**EIF2S3 – Eukaryotic translation initiation factor 2 subunit 3, Bos taurus**

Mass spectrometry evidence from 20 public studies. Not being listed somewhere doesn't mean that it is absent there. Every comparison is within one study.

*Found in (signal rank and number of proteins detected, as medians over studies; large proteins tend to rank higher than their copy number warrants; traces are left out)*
- myoblasts  rank 390 of 4800 (1 study)
- MDBK cells  rank 370 of 3100 (1 study)
- granulosa cells  rank 430 of 4100 (1 study)
- rumen epithelium  rank 380 of 3000 (1 study)
- MDBK cells (Bos taurus with Caprine alphaherpesvirus 1)  rank 390 of 3100 (1 study)
- cumulus cells  rank 470 of 2100 (1 study)
- blastocyst  rank 500 of 2200 (2 studies, 450 to 540)
- peripheral blood lymphocytes  rank 530 of 1900 (1 study)
- endometrial epithelial cells  rank 520 of 1700 (1 study)
- corpus luteum  rank 610 of 1700 (1 study)
- milk somatic cells  rank 610 of 1500 (1 study)
- anterior pituitary  rank 970 of 3800 (1 study)
- submandibular gland  rank 910 of 3100 (1 study)
- arcuate nucleus  rank 1100 of 4300 (1 study)
- kidney  rank 1200 of 5200 (1 study)
- 8-12 cell embryo  rank 690 of 1600 (1 study)
- soft palate epithelial cells (Bos taurus with Foot-and-mouth disease virus)  rank 960 of 2400 (1 study)
- testis  rank 1500 of 4400 (1 study)
- 4-6 cell embryo  rank 900 of 1600 (1 study)
- embryo  rank 1200 of 1700 (1 study)

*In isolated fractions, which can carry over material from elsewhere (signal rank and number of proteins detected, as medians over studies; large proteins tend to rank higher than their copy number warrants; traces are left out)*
- uterine fluid, extracellular vesicles  rank 130 of 1200 (1 study)

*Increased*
- blastocyst vs 8-12 cell stage, in pools of 4 in vivo-developed embryos from Holstein donor cows: 4.1x (n=4)

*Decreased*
- estrous cycle day 8-12 vs day 5-7, in corpus luteum of German Fleckvieh dairy cows: 1.6x (n=8)
- pregnancy month >7 vs month 1-2, in corpus luteum of German Fleckvieh dairy cows: 1.7x (n=8)
- conventional differentiation medium vs undifferentiated myoblasts in myoblast medium, in primary bovine myoblast lines derived from skeletal muscle and expanded in culture: 1.6x (n=2)

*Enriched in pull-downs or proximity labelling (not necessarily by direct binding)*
- anti-alpha4s pull-down vs OX8 control antibody pull-down, in immunoprecipitates from bovine testis: 7.1x (n=4)